gltB (Glutamate synthase large chain), Pseudomonas aeruginosa

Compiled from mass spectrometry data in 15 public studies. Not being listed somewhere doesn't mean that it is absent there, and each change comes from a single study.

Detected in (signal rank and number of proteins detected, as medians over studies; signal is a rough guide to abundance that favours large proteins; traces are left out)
pellicle biofilm | no. 84 of 1800 (1 study)
cultured cells (Pseudomonas aeruginosa with Pseudomonas phage phiKZ) | no. 830 of 3000 (2 studies, 760 to 890)
cultured cells (Pseudomonas aeruginosa with Pseudomonas phage WCHPA-P1) | no. 1100 of 3400 (1 study)
cultured cells | no. 1200 of 2800 (13 studies, middle half 680 to 1300)
intracellular in epithelial cells (Pseudomonas aeruginosa with Homo sapiens) | no. 1800 of 4200 (1 study)

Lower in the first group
Pseudomonas aeruginosa UCBPP-PA14 cells in MOPS minimal medium; nutrient-replete growth vs 48 h nitrogen starvation: 7.9-fold (n=4)